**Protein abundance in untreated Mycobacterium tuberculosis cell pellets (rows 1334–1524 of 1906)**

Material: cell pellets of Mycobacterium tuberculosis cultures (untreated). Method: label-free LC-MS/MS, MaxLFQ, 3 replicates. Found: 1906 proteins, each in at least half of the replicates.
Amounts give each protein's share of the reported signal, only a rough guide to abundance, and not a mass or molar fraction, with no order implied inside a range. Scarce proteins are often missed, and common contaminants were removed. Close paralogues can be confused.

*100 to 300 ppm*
symbol	protein
argC	N-acetyl-gamma-glutamyl-phosphate reductase
choD	Cholesterol oxidase
citE	Citrate lyase subunit beta-like protein
cobB	NAD-dependent protein deacylase
ctpG	Probable cation-transporting ATPase G
ctpI	Probable cation-transporting ATPase I
cyp142	Steroid C26-monooxygenase
cysNC	Bifunctional enzyme CysN/CysC
dapA	4-hydroxy-tetrahydrodipicolinate synthase
dxr	1-deoxy-D-xylulose 5-phosphate reductoisomerase
eccB2	ESX-2 secretion system ATPase EccB2
eccC2	ESX conserved component EccC2. ESX-2 type VII secretion system protein. Possible membrane protein.
fadD19	Medium/long-chain-fatty-acid--CoA/3-oxocholest-4-en-26-oate--CoA ligase
fadD29	4-hydroxyphenylalkanoate adenylyltransferase
fdxB	Possible electron transfer protein FdxB
folD	Bifunctional protein FolD
ftsK	DNA translocase FtsK
helY	Probable helicase HelY
helZ	Probable helicase HelZ
higA2	Putative antitoxin HigA2
hpt	Hypoxanthine-guanine phosphoribosyltransferase
iniC	Isoniazid-induced protein IniC
lprN	Lipoprotein LprN
mce4A	Mce-family protein Mce4A
menC	o-succinylbenzoate synthase
mrr	Probable restriction system protein Mrr
narH	Probable respiratory nitrate reductase (beta chain) NarH
ndh	Type II NADH:quinone oxidoreductase Ndh
ogt	Methylated-DNA--protein-cysteine methyltransferase
opcA	Putative OXPP cycle protein OpcA
pat	Aromatic amino acid aminotransferase
pgl	6-phosphogluconolactonase
proB	Glutamate 5-kinase
proX	Possible osmoprotectant (glycine betaine/carnitine/choline/L-proline) binding lipoprotein ProX
relA	Bifunctional (p)ppGpp synthase/hydrolase RelA
rnj	Ribonuclease J
Rv0221	Putative diacyglycerol O-acyltransferase Rv0221
Rv0223c	Probable aldehyde dehydrogenase
Rv0312	Conserved hypothetical proline and threonine rich protein
Rv0390	Conserved protein
Rv1265	Uncharacterized protein Rv1265
Rv1278	Uncharacterized protein Rv1278
Rv1341	dITP/XTP pyrophosphatase
Rv1360	Uncharacterized protein Rv1360
Rv1364c	Multidomain regulatory protein Rv1364c
Rv2001	Uncharacterized protein Rv2001
Rv2119	Conserved hypothetical protein
Rv2212	Uncharacterized protein Rv2212
Rv2571c	Putative arylamide transporter
Rv2765	Probable alanine rich hydrolase
Rv2962c	PGL/p-HBAD biosynthesis rhamnosyltransferase
Rv3013	Conserved protein
Rv3819	Unknown protein
sdhB	
sigG	ECF RNA polymerase sigma factor SigG
TB22.2	Esterase Rv3036c
trkA	Trk system potassium uptake protein TrkA
trpD	Anthranilate phosphoribosyltransferase
tyrS	Tyrosine--tRNA ligase
xerD	Tyrosine recombinase XerD

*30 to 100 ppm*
symbol	protein name
ahpC	Alkyl hydroperoxide reductase C
amiB2	Putative amidase AmiB2
ansP2	L-asparagine permease 2
bfr	Bacterioferritin BfrA
cadI	Cadmium-induced protein CadI
cds1	L-cysteine desulfhydrase Cds1
celA1	Possible cellulase CelA1 (endoglucanase) (endo-1,4-beta-glucanase) (FI-cmcase) (carboxymethyl cellulase)
chdC	Coproheme decarboxylase
chp2	Diacyltrehalose acyltransferase Chp2
csoR	Copper-sensing transcriptional repressor CsoR
cydD	Probable 'component linked with the assembly of cytochrome' transport transmembrane ATP-binding protein ABC transporter CydD
cyp136	Putative cytochrome P450 136
cysK1	O-acetylserine sulfhydrylase
cysM	O-phosphoserine sulfhydrylase
cysS	Cysteine--tRNA ligase
dacB1	D-alanyl-D-alanine carboxypeptidase DacB1
dsbF	Probable conserved lipoprotein DsbF
eccD2	ESX-2 secretion system protein eccD2
eccE2	ESX-2 secretion system protein EccE2
echA17	Probable enoyl-CoA hydratase EchA17
era	GTPase Era
fabH	Mycobacterial beta-ketoacyl-[acyl-carrier-protein] synthase III
fadD14	Probable medium chain fatty-acid-CoA ligase FadD14 (fatty-acid-CoA synthetase) (fatty-acid-CoA synthase)
fadD26	Long-chain-fatty-acid--AMP ligase FadD26
fadE20	Probable acyl-CoA dehydrogenase FadE20
folP1	Dihydropteroate synthase
glnA3	Probable glutamine synthetase GlnA3 (glutamine synthase) (GS-I)
gpsA1	Glycerol-3-phosphate dehydrogenase [NAD(P)+] 1
holA	Probable DNA polymerase III subunit delta
ilvA	L-threonine dehydratase biosynthetic IlvA
ilvG	Acetolactate synthase large subunit IlvG
kdc	Alpha-keto-acid decarboxylase
ksgA	Ribosomal RNA small subunit methyltransferase A
leuA	2-isopropylmalate synthase
ligA	DNA ligase A
ligB	DNA ligase B
ligC	DNA ligase C
lppM	Protein LppM
lppY	Probable conserved lipoprotein LppY
lysS1	Lysine--tRNA ligase 1
mazE3	Antitoxin MazE3
mbtB	Phenyloxazoline synthase MbtB
mbtF	Peptide synthetase MbtF (peptide synthase)
mbtI	Salicylate synthase
mce4D	Mce-family protein Mce4D
mmcO	Multicopper oxidase MmcO
mmsA	Probable methylmalonate-semialdehyde dehydrogenase MmsA (methylmalonic acid semialdehyde dehydrogenase) (MMSDH)
mpt63	Immunogenic protein MPT63
mycP1	Mycosin-1
nrnA	Bifunctional oligoribonuclease and PAP phosphatase NrnA
octT	Diglucosylglycerate octanoyltransferase
oppA	Oligopeptide-binding protein OppA
pfkA	ATP-dependent 6-phosphofructokinase
pheS	Phenylalanine--tRNA ligase alpha subunit
php	Phosphotriesterase homology protein
pimA	Phosphatidyl-myo-inositol mannosyltransferase
pks15	Putative inactive phenolphthiocerol synthesis polyketide synthase type I Pks15
pks7	Probable polyketide synthase Pks7
ppgK	Polyphosphate glucokinase
ppnK	NAD kinase
pptT	4'-phosphopantetheinyl transferase PptT
proS	Proline--tRNA ligase
purE	N5-carboxyaminoimidazole ribonucleotide mutase
pyrD	Dihydroorotate dehydrogenase (quinone)
relB	Antitoxin RelB
rip1	Zinc metalloprotease Rip1
ripA	Peptidoglycan endopeptidase RipA
rsfB	Anti-sigma-F factor antagonist RsfB
ruvB	Holliday junction branch migration complex subunit RuvB
Rv0023	Uncharacterized HTH-type transcriptional regulator Rv0023
Rv0044c	Possible oxidoreductase
Rv0149	Possible quinone oxidoreductase (NADPH:quinone oxidoreductase) (zeta-crystallin)
Rv0296c	Probable sulfatase
Rv0433	Putative glutamate--cysteine ligase 2
Rv0487	Uncharacterized protein Rv0487
Rv0502	Uncharacterized protein Rv0502
Rv0713	Probable conserved transmembrane protein
Rv0857	Conserved hypothetical protein
Rv0923c	Conserved hypothetical protein
Rv0996	Probable conserved transmembrane protein
Rv1063c	Uncharacterized NTE family protein Rv1063c
Rv1159A	Putative pterin-4-alpha-carbinolamine dehydratase
Rv1209	Conserved protein
Rv1264	pH-sensitive adenylate cyclase Rv1264
Rv1277	Conserved hypothetical protein
Rv1473	Probable macrolide-transport ATP-binding protein ABC transporter
Rv1533	Putative monooxygenase Rv1533
Rv1566c	Possible Inv protein
Rv1576c	Probable PhiRv1 phage protein
Rv1586c	Probable PhiRv1 integrase
Rv1591	Uncharacterized protein Rv1591
Rv1719	HTH-type transcriptional regulator Rv1719
Rv1722	Possible carboxylase
Rv1762c	Encapsulin nanocompartment protein Rv1762c
Rv1847	Putative esterase Rv1847
Rv2037c	Conserved transmembrane protein
Rv2047c	Uncharacterized protein Rv2047c
Rv2114	Conserved protein
Rv2190c	Probable endopeptidase Rv2190c
Rv2242	Uncharacterized protein Rv2242
Rv2303c	Probable antibiotic-resistance protein
Rv2417c	DegV domain-containing protein Rv2417c
Rv2525c	Putative peptidoglycan hydrolase Rv2525c
Rv2554c	Putative pre-16S rRNA nuclease
Rv2622	Possible methyltransferase (methylase)
Rv2681	Conserved hypothetical alanine rich protein
Rv2887	HTH-type transcriptional repressor Rv2887
Rv3031	Probable 1,4-alpha-glucan branching enzyme Rv3031
Rv3210c	Conserved protein
Rv3226c	Conserved hypothetical protein
Rv3228	Conserved hypothetical protein
Rv3243c	Unknown protein
Rv3254	Protein Rv3254
Rv3693	Possible conserved membrane protein
Rv3807c	Decaprenylphosphoryl-5-phosphoribose phosphatase
Rv3843c	Probable conserved transmembrane protein
sadH	Putative oxidoreductase SadH
serS	Serine--tRNA ligase
sir	Sulfite reductase [ferredoxin]
tcrX	Probable transcriptional regulatory protein TcrX
thiE	Thiamine-phosphate synthase
thiG	Thiazole synthase
truA	tRNA pseudouridine synthase A
truB	tRNA pseudouridine synthase B
trxB1	Probable thioredoxin TrxB1
ung	Uracil-DNA glycosylase
uvrB	UvrABC system protein B
uvrC	UvrABC system protein C
vapB40	Antitoxin VapB40
vapC47	Ribonuclease VapC47
XPB	DNA 3'-5' helicase XPB